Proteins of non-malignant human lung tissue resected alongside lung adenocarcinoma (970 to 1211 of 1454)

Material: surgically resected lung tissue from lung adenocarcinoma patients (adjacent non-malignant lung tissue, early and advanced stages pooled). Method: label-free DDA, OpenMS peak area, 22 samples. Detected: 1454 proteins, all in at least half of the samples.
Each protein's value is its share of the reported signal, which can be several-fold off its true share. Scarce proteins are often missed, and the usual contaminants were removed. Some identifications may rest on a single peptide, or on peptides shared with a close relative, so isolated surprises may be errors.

- COPZ1, Coatomer subunit zeta-1: 100 ppm
- PLCH1, 1-phosphatidylinositol 4,5-bisphosphate phosphodiesterase eta-1: 100 ppm
- SNX2, Sorting nexin-2: 100 ppm
- MNDA, Myeloid cell nuclear differentiation antigen: 100 ppm
- USP5, Ubiquitin carboxyl-terminal hydrolase 5: 99 ppm
- PRX, Periaxin: 99 ppm
- RALY, RNA-binding protein Raly: 99 ppm
- HNRNPA0, Heterogeneous nuclear ribonucleoprotein A0: 99 ppm
- MUC5AC, Mucin-5AC: 99 ppm
- MTAP, S-methyl-5'-thioadenosine phosphorylase: 99 ppm
- AP1B1, AP-1 complex subunit beta-1: 99 ppm
- APEH, Acylamino-acid-releasing enzyme: 99 ppm
- STX7, Syntaxin-7: 98 ppm
- TUBB6, Tubulin beta-6 chain: 98 ppm
- LTBP2, Latent-transforming growth factor beta-binding protein 2: 98 ppm
- LCN2, Neutrophil gelatinase-associated lipocalin: 98 ppm
- TMA7, Translation machinery-associated protein 7: 98 ppm
- S100P, Protein S100-P: 98 ppm
- RPL6, Large ribosomal subunit protein eL6: 98 ppm
- KHDRBS1, KH domain-containing, RNA-binding, signal transduction-associated protein 1: 98 ppm
- CHCHD2, Coiled-coil-helix-coiled-coil-helix domain-containing protein 2: 98 ppm
- TWF2, Twinfilin-2: 98 ppm
- RBMX, RNA-binding motif protein, X chromosome: 97 ppm
- ANXA7, Annexin A7: 97 ppm
- KPNB1, Importin subunit beta-1: 97 ppm
- NDUFV2, NADH dehydrogenase [ubiquinone] flavoprotein 2, mitochondrial: 97 ppm
- RO60, RNA-binding protein RO60: 97 ppm
- PDHB, Pyruvate dehydrogenase E1 component subunit beta, mitochondrial: 97 ppm
- RTCB, RNA-splicing ligase RtcB homolog: 96 ppm
- PPP1CB, Serine/threonine-protein phosphatase PP1-beta catalytic subunit: 96 ppm
- SNX1, Sorting nexin-1: 96 ppm
- ACAT1, Acetyl-CoA acetyltransferase, mitochondrial: 96 ppm
- DARS1, Aspartate--tRNA ligase, cytoplasmic: 96 ppm
- MAT2A, S-adenosylmethionine synthase isoform type-2: 96 ppm
- SLC25A3, Solute carrier family 25 member 3: 95 ppm
- COX17, Cytochrome c oxidase copper chaperone: 95 ppm
- PSMC4, 26S proteasome regulatory subunit 6B: 95 ppm
- PSMA2, Proteasome subunit alpha type-2: 95 ppm
- SF3B2, Splicing factor 3B subunit 2: 95 ppm
- NUBP1, Cytosolic Fe-S cluster assembly factor NUBP1: 95 ppm
- CCS, Copper chaperone for superoxide dismutase: 95 ppm
- RAC2, Ras-related C3 botulinum toxin substrate 2: 94 ppm
- SDHA, Succinate dehydrogenase [ubiquinone] flavoprotein subunit, mitochondrial: 94 ppm
- B2M, Beta-2-microglobulin: 94 ppm
- SNU13, NHP2-like protein 1: 94 ppm
- SLC2A1, Solute carrier family 2, facilitated glucose transporter member 1: 93 ppm
- ABCF1, ATP-binding cassette sub-family F member 1: 93 ppm
- PSMB7, Proteasome subunit beta type-7: 93 ppm
- C1QC, Complement C1q subcomponent subunit C: 93 ppm
- DHX9, ATP-dependent RNA helicase A: 93 ppm
- TRA2B, Transformer-2 protein homolog beta: 93 ppm
- NAMPT, Nicotinamide phosphoribosyltransferase: 93 ppm
- MXRA7, Matrix-remodeling-associated protein 7: 92 ppm
- C1QBP, Complement component 1 Q subcomponent-binding protein, mitochondrial: 92 ppm
- RPL15, Large ribosomal subunit protein eL15: 92 ppm
- MRC2, C-type mannose receptor 2: 92 ppm
- IMPA1, Inositol monophosphatase 1: 92 ppm
- SF3B1, Splicing factor 3B subunit 1: 92 ppm
- GYPA, Glycophorin-A: 92 ppm
- SULT1A1, Sulfotransferase 1A1: 92 ppm
- GRIPAP1, GRIP1-associated protein 1: 92 ppm
- CRKL, Crk-like protein: 91 ppm
- NSFL1C, NSFL1 cofactor p47: 91 ppm
- VPS26A, Vacuolar protein sorting-associated protein 26A: 91 ppm
- ITGA1, Integrin alpha-1: 90 ppm
- HPR, Haptoglobin-related protein: 90 ppm
- RPL22, Large ribosomal subunit protein eL22: 90 ppm
- CD2AP, CD2-associated protein: 90 ppm
- PLXDC2, Plexin domain-containing protein 2: 90 ppm
- ACAA2, 3-ketoacyl-CoA thiolase, mitochondrial: 90 ppm
- RPS4X, Small ribosomal subunit protein eS4, X isoform: 90 ppm
- FLNC, Filamin-C: 89 ppm
- NPEPPS, Puromycin-sensitive aminopeptidase: 89 ppm
- NDRG2, Protein NDRG2: 89 ppm
- CD55, Complement decay-accelerating factor: 89 ppm
- TMED2, Transmembrane emp24 domain-containing protein 2: 88 ppm
- TXLNA, Alpha-taxilin: 88 ppm
- MECP2, Methyl-CpG-binding protein 2: 88 ppm
- IDH3A, Isocitrate dehydrogenase [NAD] subunit alpha, mitochondrial: 88 ppm
- WFS1, Wolframin: 88 ppm
- GCSH, Glycine cleavage system H protein, mitochondrial: 88 ppm
- NDUFV1, NADH dehydrogenase [ubiquinone] flavoprotein 1, mitochondrial: 88 ppm
- CORO7, Coronin-7: 88 ppm
- IFIT3, Interferon-induced protein with tetratricopeptide repeats 3: 87 ppm
- RPL8, Large ribosomal subunit protein uL2: 87 ppm
- DYNLT3, Dynein light chain Tctex-type 3: 87 ppm
- USP7, Ubiquitin carboxyl-terminal hydrolase 7: 87 ppm
- RBBP4, Histone-binding protein RBBP4: 87 ppm
- NAP1L4, Nucleosome assembly protein 1-like 4: 87 ppm
- OGDH, 2-oxoglutarate dehydrogenase complex component E1: 87 ppm
- ATP6V1E1, V-type proton ATPase subunit E 1: 86 ppm
- PDCD5, Programmed cell death protein 5: 86 ppm
- RAP1A, Ras-related protein Rap-1A: 86 ppm
- GNG11, Guanine nucleotide-binding protein G(I)/G(S)/G(O) subunit gamma-11: 86 ppm
- TMED7, Transmembrane emp24 domain-containing protein 7: 86 ppm
- COPB1, Coatomer subunit beta: 85 ppm
- HK3, Hexokinase-3: 85 ppm
- PTPA, Serine/threonine-protein phosphatase 2A activator: 85 ppm
- CIAPIN1, Anamorsin: 85 ppm
- ARCN1, Coatomer subunit delta: 85 ppm
- ATP6V1C1, V-type proton ATPase subunit C 1: 85 ppm
- DEK, Protein DEK: 85 ppm
- CTSA, Lysosomal protective protein: 85 ppm
- TES, Testin: 84 ppm
- EIF4A3, Eukaryotic initiation factor 4A-III: 84 ppm
- OLFML3, Olfactomedin-like protein 3: 83 ppm
- TAX1BP3, Tax1-binding protein 3: 83 ppm
- CNBP, CCHC-type zinc finger nucleic acid binding protein: 83 ppm
- EPS15L1, Epidermal growth factor receptor substrate 15-like 1: 82 ppm
- SERBP1, SERPINE1 mRNA-binding protein 1: 82 ppm
- PYGL, Glycogen phosphorylase, liver form: 82 ppm
- GMFB, Glia maturation factor beta: 82 ppm
- CCT6A, T-complex protein 1 subunit zeta: 81 ppm
- VDAC2, Non-selective voltage-gated ion channel VDAC2: 81 ppm
- RNASET2, Ribonuclease T2: 81 ppm
- MANF, Mesencephalic astrocyte-derived neurotrophic factor: 81 ppm
- NDUFA4, Cytochrome c oxidase subunit NDUFA4: 81 ppm
- DTD1, D-aminoacyl-tRNA deacylase 1: 81 ppm
- CSE1L, Exportin-2: 80 ppm
- BTF3, Transcription factor BTF3: 80 ppm
- RPL9, Large ribosomal subunit protein uL6: 80 ppm
- NUMA1, Nuclear mitotic apparatus protein 1: 80 ppm
- TXNL1, Thioredoxin-like protein 1: 80 ppm
- ABCA3, Phospholipid-transporting ATPase ABCA3: 80 ppm
- FH, Fumarate hydratase, mitochondrial: 80 ppm
- PTMA, Prothymosin alpha: 79 ppm
- DDX17, Probable ATP-dependent RNA helicase DDX17: 79 ppm
- FTH1, Ferritin heavy chain: 79 ppm
- PPP2R2A, Serine/threonine-protein phosphatase 2A 55 kDa regulatory subunit B alpha isoform: 79 ppm
- DNAJC9, DnaJ homolog subfamily C member 9: 79 ppm
- EML4, Echinoderm microtubule-associated protein-like 4: 79 ppm
- ENO2, Gamma-enolase: 78 ppm
- RARS1, Arginine--tRNA ligase, cytoplasmic: 78 ppm
- RPS18, Small ribosomal subunit protein uS13: 78 ppm
- GMPPB, Mannose-1-phosphate guanylyltransferase catalytic subunit beta: 78 ppm
- SUCLA2, Succinate--CoA ligase [ADP-forming] subunit beta, mitochondrial: 78 ppm
- PECAM1, Platelet endothelial cell adhesion molecule: 78 ppm
- RAB14, Ras-related protein Rab-14: 77 ppm
- COX6B1, Cytochrome c oxidase subunit 6B1: 77 ppm
- STAT1, Signal transducer and activator of transcription 1-alpha/beta: 77 ppm
- HSDL2, Hydroxysteroid dehydrogenase-like protein 2: 77 ppm
- ATP6V1G1, V-type proton ATPase subunit G 1: 76 ppm
- XPO1, Exportin-1: 76 ppm
- RPN2, Dolichyl-diphosphooligosaccharide--protein glycosyltransferase subunit 2: 76 ppm
- NUDT21, Cleavage and polyadenylation specificity factor subunit 5: 76 ppm
- CUTA, Protein CutA: 76 ppm
- NSF, Vesicle-fusing ATPase: 75 ppm
- BID, BH3-interacting domain death agonist: 75 ppm
- CCDC141, Coiled-coil domain-containing protein 141: 75 ppm
- PYGB, Glycogen phosphorylase, brain form: 75 ppm
- CTSS, Cathepsin S: 75 ppm
- LAMA3, Laminin subunit alpha-3: 75 ppm
- SH3BP1, SH3 domain-binding protein 1: 74 ppm
- COX4I1, Cytochrome c oxidase subunit 4 isoform 1, mitochondrial: 74 ppm
- AKR7A2, Aflatoxin B1 aldehyde reductase member 2: 74 ppm
- PAK2, Serine/threonine-protein kinase PAK 2: 74 ppm
- DDX1, ATP-dependent RNA helicase DDX1: 74 ppm
- DAB2, Disabled homolog 2: 73 ppm
- PURB, Transcriptional regulator protein Pur-beta: 73 ppm
- HBZ, Hemoglobin subunit zeta: 73 ppm
- LIMA1, LIM domain and actin-binding protein 1: 73 ppm
- NDUFAB1, Acyl carrier protein, mitochondrial: 73 ppm
- TXNRD1, Thioredoxin reductase 1, cytoplasmic: 73 ppm
- PSMC3, 26S proteasome regulatory subunit 6A: 73 ppm
- DNAJC8, DnaJ homolog subfamily C member 8: 72 ppm
- SSB, Lupus La protein: 72 ppm
- G3BP1, Ras GTPase-activating protein-binding protein 1: 72 ppm
- GRN, Progranulin: 72 ppm
- SEC31A, Protein transport protein Sec31A: 71 ppm
- IMUP, Immortalization up-regulated protein: 71 ppm
- RAB2A, Ras-related protein Rab-2A: 71 ppm
- PDCD6, Programmed cell death protein 6: 71 ppm
- STAT3, Signal transducer and activator of transcription 3: 71 ppm
- HINT1, Adenosine 5'-monophosphoramidase HINT1: 71 ppm
- SORBS3, Vinexin: 71 ppm
- YAP1, Transcriptional coactivator YAP1: 71 ppm
- CLINT1, Clathrin interactor 1: 71 ppm
- RPS5, Small ribosomal subunit protein uS7: 71 ppm
- HINT2, Adenosine 5'-monophosphoramidase HINT2: 70 ppm
- SCEL, Sciellin: 70 ppm
- EPRS1, Bifunctional glutamate/proline--tRNA ligase: 70 ppm
- KGD4, Alpha-ketoglutarate dehydrogenase component 4: 70 ppm
- SUGT1, Protein SGT1 homolog: 70 ppm
- IGHV1-2, Immunoglobulin heavy variable 1-2: 70 ppm
- FUS, RNA-binding protein FUS: 70 ppm
- SYNGR2, Synaptogyrin-2: 70 ppm
- SLC25A5, ADP/ATP translocase 2: 70 ppm
- EFEMP2, EGF-containing fibulin-like extracellular matrix protein 2: 70 ppm
- MESD, LRP chaperone MESD: 70 ppm
- CTSL, Procathepsin L: 69 ppm
- MRC1, Macrophage mannose receptor 1: 69 ppm
- GCHFR, GTP cyclohydrolase 1 feedback regulatory protein: 69 ppm
- ARHGAP17, Rho GTPase-activating protein 17: 68 ppm
- CLCN3, H(+)/Cl(-) exchange transporter 3: 68 ppm
- ALOX5AP, Arachidonate 5-lipoxygenase-activating protein: 68 ppm
- CPT2, Carnitine O-palmitoyltransferase 2, mitochondrial: 68 ppm
- BIN1, Myc box-dependent-interacting protein 1: 68 ppm
- AK3, GTP:AMP phosphotransferase AK3, mitochondrial: 68 ppm
- LAMC2, Laminin subunit gamma-2: 68 ppm
- KARS1, Lysine--tRNA ligase: 68 ppm
- PEPD, Xaa-Pro dipeptidase: 68 ppm
- TMT1A, Thiol S-methyltransferase TMT1A: 68 ppm
- ABLIM1, Actin-binding LIM protein 1: 67 ppm
- NEBL, Nebulette: 67 ppm
- AIP, AH receptor-interacting protein: 67 ppm
- C4BPB, C4b-binding protein beta chain: 67 ppm
- PFN2, Profilin-2: 67 ppm
- ADRM1, Proteasomal ubiquitin receptor ADRM1: 67 ppm
- GIMAP4, GTPase IMAP family member 4: 67 ppm
- SWAP70, Switch-associated protein 70: 66 ppm
- CD81, CD81 antigen: 66 ppm
- TANC2, Protein TANC2: 66 ppm
- TGFB1I1, Transforming growth factor beta-1-induced transcript 1 protein: 66 ppm
- SF3A1, Splicing factor 3A subunit 1: 66 ppm
- TIMM8B, Mitochondrial import inner membrane translocase subunit Tim8 B: 66 ppm
- UCHL1, Ubiquitin carboxyl-terminal hydrolase isozyme L1: 65 ppm
- HPRT1, Hypoxanthine-guanine phosphoribosyltransferase: 65 ppm
- IGKV1D-12, Immunoglobulin kappa variable 1D-12: 65 ppm
- COX5B, Cytochrome c oxidase subunit 5B, mitochondrial: 64 ppm
- MAPK1IP1L, MAPK-interacting and spindle-stabilizing protein-like: 64 ppm
- EFTUD2, 116 kDa U5 small nuclear ribonucleoprotein component: 64 ppm
- RAB8B, Ras-related protein Rab-8B: 63 ppm
- UQCRH, Cytochrome b-c1 complex subunit 6, mitochondrial: 63 ppm
- EIF2S2, Eukaryotic translation initiation factor 2 subunit 2: 63 ppm
- GCA, Grancalcin: 63 ppm
- CAPRIN1, Caprin-1: 63 ppm
- SF3A3, Splicing factor 3A subunit 3: 63 ppm
- WBP2, WW domain-binding protein 2: 63 ppm
- SF1, Splicing factor 1: 63 ppm
- CHCHD3, MICOS complex subunit MIC19: 63 ppm
- NIPSNAP2, Protein NipSnap homolog 2: 62 ppm
- H1-5, Histone H1.5: 62 ppm
- RPL4, Large ribosomal subunit protein uL4: 62 ppm
- PSMC1, 26S proteasome regulatory subunit 4: 62 ppm
- GRHPR, Glyoxylate reductase/hydroxypyruvate reductase: 62 ppm
- ARF5, ADP-ribosylation factor 5: 62 ppm
- UQCRB, Cytochrome b-c1 complex subunit 7: 62 ppm
- ACAA1, 3-ketoacyl-CoA thiolase, peroxisomal: 62 ppm
- KIF5B, Kinesin-1 heavy chain: 62 ppm
- BUB3, Mitotic checkpoint protein BUB3: 62 ppm
- SUMF2, Inactive C-alpha-formylglycine-generating enzyme 2: 62 ppm
- LRRC59, Leucine-rich repeat-containing protein 59: 62 ppm